At1g02335 Germin-like protein subfamily 2 member 2 in Arabidopsis thaliana

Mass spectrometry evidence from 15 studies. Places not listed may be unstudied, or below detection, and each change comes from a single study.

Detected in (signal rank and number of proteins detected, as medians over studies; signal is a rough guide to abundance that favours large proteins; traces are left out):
- root  #930 of 6600 (5 studies, 300 to 1700)
- shoot  #1700 of 6000 (3 studies, 670 to 3000)
- rosette  #2000 of 4600 (2 studies, 1900 to 2100)
- whole plant  #2500 of 6300 (3 studies, 870 to 4100)
- seedling  #2600 of 5000 (4 studies, 1500 to 3700)

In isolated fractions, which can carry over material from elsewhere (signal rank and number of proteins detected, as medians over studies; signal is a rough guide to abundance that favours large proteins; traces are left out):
- rosette, apoplast  #88 of 820 (1 study)

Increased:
- 150 mM NaCl for 2 days vs untreated, in Col-0, in seedlings of Arabidopsis thaliana Col-0: 1.6-fold (n=3)
- var1-1 mutant vs wild type, under cold stress at 12 °C, in whole Arabidopsis thaliana plants: 2.3-fold (n=3)
- nitrogen starvation vs control with nitrogen, in Arabidopsis thaliana Col-0 plants: 1.5-fold (n=4)
- nitrogen starvation vs control with nitrogen, in atg8 nine-gene mutant, in Arabidopsis thaliana plants: 1.5-fold (n=4)

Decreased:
- ciaf1-1 mutant vs wild type Col-0, in leaves of mature rosette of Arabidopsis thaliana: 1.3-fold (n=2)
- cold acclimation vs non-acclimated, in apoplastic cell wall-associated proteins extracted with CaCl2 from rosettes of Arabidopsis thaliana accession Col-0: 1.8-fold (n=4)
- cold acclimation vs non-acclimated, in apoplastic cell wall-associated proteins extracted with CaCl2 from rosettes of Arabidopsis thaliana accession N14: 2.6-fold (n=4)